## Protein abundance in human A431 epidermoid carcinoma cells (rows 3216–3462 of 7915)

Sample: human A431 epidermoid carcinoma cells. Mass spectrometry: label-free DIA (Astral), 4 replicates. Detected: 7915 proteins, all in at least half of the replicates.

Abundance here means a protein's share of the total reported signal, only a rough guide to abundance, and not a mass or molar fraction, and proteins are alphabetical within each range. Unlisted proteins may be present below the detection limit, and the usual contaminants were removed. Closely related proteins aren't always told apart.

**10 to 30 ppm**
- AAR2 – Protein AAR2 homolog [Q9Y312]
- AARSD1 – Alanyl-tRNA editing protein Aarsd1 [Q9BTE6]
- AFAP1L2 – Actin filament-associated protein 1-like 2 [Q8N4X5]
- AKAP1 – A-kinase anchor protein 1, mitochondrial [Q92667]
- ALKBH5 – RNA demethylase ALKBH5 [Q6P6C2]
- ANKFY1 – Rabankyrin-5 [Q9P2R3]
- ANKRD17 – Ankyrin repeat domain-containing protein 17 [O75179]
- AP1M2 – AP-1 complex subunit mu-2 [Q9Y6Q5]
- APPL1 – DCC-interacting protein 13-alpha [Q9UKG1]
- ARFGEF2 – Brefeldin A-inhibited guanine nucleotide-exchange protein 2 [Q9Y6D5]
- ARHGEF18 – Rho guanine nucleotide exchange factor 18 [Q6ZSZ5]
- ARID2 – AT-rich interactive domain-containing protein 2 [Q68CP9]
- ARMCX3 – Armadillo repeat-containing X-linked protein 3 [Q9UH62]
- ASF1A – Histone chaperone ASF1A [Q9Y294]
- ATP2B1 – Plasma membrane calcium-transporting ATPase 1 [P20020]
- BCAP29 – B-cell receptor-associated protein 29 [Q9UHQ4]
- BCL2L1 – Bcl-2-like protein 1 [Q07817]
- BDH1 – D-beta-hydroxybutyrate dehydrogenase, mitochondrial [Q02338]
- BLOC1S5 – Biogenesis of lysosome-related organelles complex 1 subunit 5 [Q8TDH9]
- BUD13 – BUD13 homolog [Q9BRD0]
- CASP6 – Caspase-6 [P55212]
- CBR3 – Carbonyl reductase [NADPH] 3 [O75828]
- CBX6 – Chromobox protein homolog 6 [O95503]
- CCDC59 – Thyroid transcription factor 1-associated protein 26 [Q9P031]
- CCDC93 – Coiled-coil domain-containing protein 93 [Q567U6]
- CCNT1 – Cyclin-T1 [O60563]
- CD40 – Tumor necrosis factor receptor superfamily member 5 [P25942]
- CD46 – Membrane cofactor protein [P15529]
- CD82 – CD82 antigen [P27701]
- CDC40 – Pre-mRNA-processing factor 17 [O60508]
- CDK2AP1/CDK2AP2 – Cyclin-dependent kinase 2-associated protein 1 [O14519]
- CDK5RAP3 – CDK5 regulatory subunit-associated protein 3 [Q96JB5]
- CEP43 – Centrosomal protein 43 [O95684]
- CFAP298 – Cilia- and flagella-associated protein 298 [P57076]
- CHD1L – Chromodomain-helicase-DNA-binding protein 1-like [Q86WJ1]
- CHMP4A – Charged multivesicular body protein 4a [Q9BY43]
- CIT – Citron Rho-interacting kinase [O14578]
- CLK3 – Dual specificity protein kinase CLK3 [P49761]
- CLN6 – Ceroid-lipofuscinosis neuronal protein 6 [Q9NWW5]
- COMMD3 – COMM domain-containing protein 3 [Q9UBI1]
- COQ9 – Ubiquinone biosynthesis protein COQ9, mitochondrial [O75208]
- CRABP2 – Cellular retinoic acid-binding protein 2 [P29373]
- CREB1 – Cyclic AMP-responsive element-binding protein 1 [P16220]
- CTDP1 – RNA polymerase II subunit A C-terminal domain phosphatase [Q9Y5B0]
- CTPS2 – CTP synthase 2 [Q9NRF8]
- CTTNBP2NL – CTTNBP2 N-terminal-like protein [Q9P2B4]
- CUL5 – Cullin-5 [Q93034]
- DCAF11 – DDB1- and CUL4-associated factor 11 [Q8TEB1]
- DDX51 – ATP-dependent RNA helicase DDX51 [Q8N8A6]
- DHPS – Deoxyhypusine synthase [P49366]
- DHX30 – ATP-dependent RNA helicase DHX30 [Q7L2E3]
- DHX38 – Pre-mRNA-splicing factor ATP-dependent RNA helicase PRP16 [Q92620]
- DNAJB6 – DnaJ homolog subfamily B member 6 [O75190]
- DNAJC5 – DnaJ homolog subfamily C member 5 [Q9H3Z4]
- DNTTIP1 – Deoxynucleotidyltransferase terminal-interacting protein 1 [Q9H147]
- DPCD – Protein DPCD [Q9BVM2]
- EIF1AD – Probable RNA-binding protein EIF1AD [Q8N9N8]
- EIF2AK4 – eIF-2-alpha kinase GCN2 [Q9P2K8]
- EIF4G3 – Eukaryotic translation initiation factor 4 gamma 3 [O43432]
- ERC1 – ELKS/Rab6-interacting/CAST family member 1 [Q8IUD2]
- EXOC8 – Exocyst complex component 8 [Q8IYI6]
- EXOSC5 – Exosome complex component RRP46 [Q9NQT4]
- FAM120B – Constitutive coactivator of peroxisome proliferator-activated receptor gamma [Q96EK7]
- FAM83H – Protein FAM83H [Q6ZRV2]
- FAS – Tumor necrosis factor receptor superfamily member 6 [P25445]
- FECH – Ferrochelatase, mitochondrial [P22830]
- FHL3 – Four and a half LIM domains protein 3 [Q13643]
- FRG1 – Protein FRG1 [Q14331]
- GATB – Glutamyl-tRNA(Gln) amidotransferase subunit B, mitochondrial [O75879]
- GINS1 – DNA replication complex GINS protein PSF1 [Q14691]
- GINS2 – DNA replication complex GINS protein PSF2 [Q9Y248]
- GINS3 – DNA replication complex GINS protein PSF3 [Q9BRX5]
- GIT1 – ARF GTPase-activating protein GIT1 [Q9Y2X7]
- GOLM1 – Golgi membrane protein 1 [Q8NBJ4]
- GOLPH3L – Golgi phosphoprotein 3-like [Q9H4A5]
- GOPC – Golgi-associated PDZ and coiled-coil motif-containing protein [Q9HD26]
- GPALPP1 – GPALPP motifs-containing protein 1 [Q8IXQ4]
- GPT2 – Alanine aminotransferase 2 [Q8TD30]
- GTF2H2/GTF2H2C – General transcription factor IIH subunit 2 [Q13888]
- GTF3C1 – General transcription factor 3C polypeptide 1 [Q12789]
- GTPBP1 – GTP-binding protein 1 [O00178]
- GTPBP10 – GTP-binding protein 10 [A4D1E9]
- HAGH – Hydroxyacylglutathione hydrolase, mitochondrial [Q16775]
- HDAC3 – Histone deacetylase 3 [O15379]
- HDDC2 – 5'-deoxynucleotidase HDDC2 [Q7Z4H3]
- HEXA – Beta-hexosaminidase subunit alpha [P06865]
- HINT2 – Adenosine 5'-monophosphoramidase HINT2 [Q9BX68]
- HMG20A – High mobility group protein 20A [Q9NP66]
- HMGCL – Hydroxymethylglutaryl-CoA lyase, mitochondrial [P35914]
- HOMER3 – Homer protein homolog 3 [Q9NSC5]
- IFT25 – Intraflagellar transport protein 25 homolog [Q9Y547]
- IFT74 – Intraflagellar transport protein 74 homolog [Q96LB3]
- IKBIP – Inhibitor of nuclear factor kappa-B kinase-interacting protein [Q70UQ0]
- IMPA2 – Inositol monophosphatase 2 [O14732]
- IRF2BP1 – Interferon regulatory factor 2-binding protein 1 [Q8IU81]
- IRF2BP2 – Interferon regulatory factor 2-binding protein 2 [Q7Z5L9]
- ISCA2 – Iron-sulfur cluster assembly 2 homolog, mitochondrial [Q86U28]
- ISCU – Iron-sulfur cluster assembly enzyme ISCU [Q9H1K1]
- ITSN1 – Intersectin-1 [Q15811]
- JPH1 – Junctophilin-1 [Q9HDC5]
- KCMF1 – E3 ubiquitin-protein ligase KCMF1 [Q9P0J7]
- KCNAB2 – Voltage-gated potassium channel subunit beta-2 [Q13303]
- KDM3B – Lysine-specific demethylase 3B [Q7LBC6]
- KEAP1 – Kelch-like ECH-associated protein 1 [Q14145]
- KLC4 – Kinesin light chain 4 [Q9NSK0]
- KLHDC4 – Kelch domain-containing protein 4 [Q8TBB5]
- KNTC1 – Kinetochore-associated protein 1 [P50748]
- LEO1 – RNA polymerase-associated protein LEO1 [Q8WVC0]
- LGMN – Legumain [Q99538]
- LMAN2L – VIP36-like protein [Q9H0V9]
- LSM14B – Protein LSM14 homolog B [Q9BX40]
- LSS – Lanosterol synthase [P48449]
- MACROD1 – ADP-ribose glycohydrolase MACROD1 [Q9BQ69]
- MALT1 – Mucosa-associated lymphoid tissue lymphoma translocation protein 1 [Q9UDY8]
- MAP1LC3B2/MAP1LC3B – Microtubule-associated protein 1 light chain 3 beta 2 [A6NCE7]
- MAP1S – Microtubule-associated protein 1S [Q66K74]
- MAP4K4 – Mitogen-activated protein kinase kinase kinase kinase 4 [O95819]
- MAPK14 – Mitogen-activated protein kinase 14 [Q16539]
- MAPKAPK2 – MAP kinase-activated protein kinase 2 [P49137]
- MAX – Protein max [P61244]
- MED15 – Mediator of RNA polymerase II transcription subunit 15 [Q96RN5]
- MEPCE – 7SK snRNA methylphosphate capping enzyme [Q7L2J0]
- METTL13 – eEF1A lysine and N-terminal methyltransferase [Q8N6R0]
- METTL2A/METTL2B – tRNA N(3)-cytidine methyltransferase METTL2A [Q96IZ6]
- METTL2B – tRNA N(3)-cytidine methyltransferase METTL2B [Q6P1Q9]
- MFN2 – Mitofusin-2 [O95140]
- MIDEAS – Mitotic deacetylase-associated SANT domain protein [Q6PJG2]
- MMP14 – Matrix metalloproteinase-14 [P50281]
- MOCOS – Molybdenum cofactor sulfurase [Q96EN8]
- MPHOSPH6 – M-phase phosphoprotein 6 [Q99547]
- MRM1 – rRNA methyltransferase 1, mitochondrial [Q6IN84]
- MRPL40 – Large ribosomal subunit protein mL40 [Q9NQ50]
- MRPL51 – Large ribosomal subunit protein mL51 [Q4U2R6]
- MRPS21 – Small ribosomal subunit protein bS21m [P82921]
- MSMO1 – Methylsterol monooxygenase 1 [Q15800]
- MSRA – Mitochondrial peptide methionine sulfoxide reductase [Q9UJ68]
- MTHFS – 5-formyltetrahydrofolate cyclo-ligase [P49914]
- MVK – Mevalonate kinase [Q03426]
- N4BP1 – NEDD4-binding protein 1 [O75113]
- NDUFA3 – NADH dehydrogenase [ubiquinone] 1 alpha subcomplex subunit 3 [O95167]
- NDUFB7 – NADH dehydrogenase [ubiquinone] 1 beta subcomplex subunit 7 [P17568]
- NEDD1 – Protein NEDD1 [Q8NHV4]
- NEDD4 – E3 ubiquitin-protein ligase NEDD4 [P46934]
- NOL9 – Polynucleotide 5'-hydroxyl-kinase NOL9 [Q5SY16]
- NPTN – Neuroplastin [Q9Y639]
- NT5C3B – 7-methylguanosine phosphate-specific 5'-nucleotidase [Q969T7]
- NUP98 – Nuclear pore complex protein Nup98-Nup96 [P52948]
- OGFOD2 – 2-oxoglutarate and iron-dependent oxygenase domain-containing protein 2 [Q6N063]
- PALLD – Palladin [Q8WX93]
- PARP12 – Protein mono-ADP-ribosyltransferase PARP12 [Q9H0J9]
- PC – Pyruvate carboxylase, mitochondrial [P11498]
- PCED1B – PC-esterase domain-containing protein 1B [Q96HM7]
- PCYOX1L – Prenylcysteine oxidase 1-like [Q8NBM8]
- PDE3B – cGMP-inhibited 3',5'-cyclic phosphodiesterase 3B [Q13370]
- PFDN6 – Prefoldin subunit 6 [O15212]
- PFKFB3 – 6-phosphofructo-2-kinase/fructose-2,6-bisphosphatase 3 [Q16875]
- PHLDB2 – Pleckstrin homology-like domain family B member 2 [Q86SQ0]
- PLK1 – Serine/threonine-protein kinase PLK1 [P53350]
- POLE4 – DNA polymerase epsilon subunit 4 [Q9NR33]
- POLR1G – DNA-directed RNA polymerase I subunit RPA34 [O15446]
- PPM1A – Protein phosphatase 1A [P35813]
- PPP6R1 – Serine/threonine-protein phosphatase 6 regulatory subunit 1 [Q9UPN7]
- PRAF2 – PRA1 family protein 2 [O60831]
- PRKAA1 – 5'-AMP-activated protein kinase catalytic subunit alpha-1 [Q13131]
- PRSS8 – Prostasin [Q16651]
- PSMG3 – Proteasome assembly chaperone 3 [Q9BT73]
- PSRC1 – Proline/serine-rich coiled-coil protein 1 [Q6PGN9]
- PVR – Poliovirus receptor [P15151]
- PXMP2 – Peroxisomal membrane protein 2 [Q9NR77]
- RAB11FIP1 – Rab11 family-interacting protein 1 [Q6WKZ4]
- RABAC1 – Prenylated Rab acceptor protein 1 [Q9UI14]
- RASA1 – Ras GTPase-activating protein 1 [P20936]
- RB1CC1 – RB1-inducible coiled-coil protein 1 [Q8TDY2]
- RBM42 – RNA-binding protein 42 [Q9BTD8]
- RBMS2 – RNA-binding motif, single-stranded-interacting protein 2 [Q15434]
- RBX1 – E3 ubiquitin-protein ligase RBX1 [P62877]
- RDH13 – Retinol dehydrogenase 13 [Q8NBN7]
- REEP3 – Receptor expression-enhancing protein 3 [Q6NUK4]
- RETSAT – All-trans-retinol 13,14-reductase [Q6NUM9]
- REXO4 – RNA exonuclease 4 [Q9GZR2]
- RIN1 – Ras and Rab interactor 1 [Q13671]
- RMDN3 – Regulator of microtubule dynamics protein 3 [Q96TC7]
- RNF40 – E3 ubiquitin-protein ligase BRE1B [O75150]
- RPS6KA4 – Ribosomal protein S6 kinase alpha-4 [O75676]
- RRAGC/RRAGD – Ras-related GTP-binding protein C [Q9HB90]
- RRP8 – Ribosomal RNA-processing protein 8 [O43159]
- RTKN – Rhotekin [Q9BST9]
- SDHAF3 – Succinate dehydrogenase assembly factor 3, mitochondrial [Q9NRP4]
- SEC16A – Protein transport protein Sec16A [O15027]
- SELENOF – Selenoprotein F [O60613]
- SERINC5 – Serine incorporator 5 [Q86VE9]
- SETD7 – Histone-lysine N-methyltransferase SETD7 [Q8WTS6]
- SH3BGRL – Adapter SH3BGRL [O75368]
- SHMT1 – Serine hydroxymethyltransferase, cytosolic [P34896]
- SIL1 – Nucleotide exchange factor SIL1 [Q9H173]
- SLBP – Histone RNA hairpin-binding protein [Q14493]
- SLC1A3 – Excitatory amino acid transporter 1 [P43003]
- SLC20A1 – Sodium-dependent phosphate transporter 1 [Q8WUM9]
- SLC25A32 – Solute carrier family 25 member 32 [Q9H2D1]
- SLFN11 – Schlafen family member 11 [Q7Z7L1]
- SMPD4 – Sphingomyelin phosphodiesterase 4 [Q9NXE4]
- SMURF1 – E3 ubiquitin-protein ligase SMURF1 [Q9HCE7]
- SNX17 – Sorting nexin-17 [Q15036]
- SNX7 – Sorting nexin-7 [Q9UNH6]
- SP100 – Nuclear autoantigen Sp-100 [P23497]
- SPRYD4 – SPRY domain-containing protein 4 [Q8WW59]
- SQLE – Squalene monooxygenase [Q14534]
- SRSF11 – Serine/arginine-rich splicing factor 11 [Q05519]
- SSH3 – Protein phosphatase Slingshot homolog 3 [Q8TE77]
- STAM – Signal transducing adapter molecule 1 [Q92783]
- STEAP3 – Metalloreductase STEAP3 [Q658P3]
- SUPV3L1 – ATP-dependent RNA helicase SUPV3L1, mitochondrial [Q8IYB8]
- TCEAL3 – Transcription elongation factor A protein-like 3 [Q969E4]
- TELO2 – Telomere length regulation protein TEL2 homolog [Q9Y4R8]
- TEX10 – Testis-expressed protein 10 [Q9NXF1]
- TFB2M – Dimethyladenosine transferase 2, mitochondrial [Q9H5Q4]
- THOC5 – THO complex subunit 5 [Q13769]
- TIA1 – Cytotoxic granule associated RNA binding protein TIA1 [P31483]
- TIMM17A – Mitochondrial import inner membrane translocase subunit Tim17-A [Q99595]
- TMEM63B – Mechanosensitive cation channel TMEM63B [Q5T3F8]
- TMF1 – TATA element modulatory factor [P82094]
- TPMT – Thiopurine S-methyltransferase [P51580]
- TRAF2 – TNF receptor-associated factor 2 [Q12933]
- TRAPPC2L – Trafficking protein particle complex subunit 2-like protein [Q9UL33]
- TYK2 – Non-receptor tyrosine-protein kinase TYK2 [P29597]
- UBAP2 – Ubiquitin-associated protein 2 [Q5T6F2]
- UBASH3B – Ubiquitin-associated and SH3 domain-containing protein B [Q8TF42]
- UBE4B – Ubiquitin conjugation factor E4 B [O95155]
- UBR2 – E3 ubiquitin-protein ligase UBR2 [Q8IWV8]
- UPF2 – Regulator of nonsense transcripts 2 [Q9HAU5]
- USP25 – Ubiquitin carboxyl-terminal hydrolase 25 [Q9UHP3]
- USP8 – Ubiquitin carboxyl-terminal hydrolase 8 [P40818]
- UTP11 – Probable U3 small nucleolar RNA-associated protein 11 [Q9Y3A2]
- UTP25 – U3 small nucleolar RNA-associated protein 25 homolog [Q68CQ4]
- UTP6 – U3 small nucleolar RNA-associated protein 6 homolog [Q9NYH9]
- WASH4P/WASHC1/WASH6P/… – Putative WAS protein family homolog 4 [A8MWX3]
- WASHC2C/WASHC2A – WASH complex subunit 2C [Q9Y4E1]
- WDR26 – WD repeat-containing protein 26 [Q9H7D7]
- WDR47 – WD repeat-containing protein 47 [O94967]
- WDR74 – WD repeat-containing protein 74 [Q6RFH5]
- WLS – Protein wntless homolog [Q5T9L3]
- WRNIP1 – ATPase WRNIP1 [Q96S55]
- WTAP – Pre-mRNA-splicing regulator WTAP [Q15007]
- ZC3H11A – Zinc finger CCCH domain-containing protein 11A [O75152]
- ZC3HAV1L – Zinc finger CCCH-type antiviral protein 1-like [Q96H79]
- ZCCHC8 – Zinc finger CCHC domain-containing protein 8 [Q6NZY4]
- ZNRF2 – E3 ubiquitin-protein ligase ZNRF2 [Q8NHG8]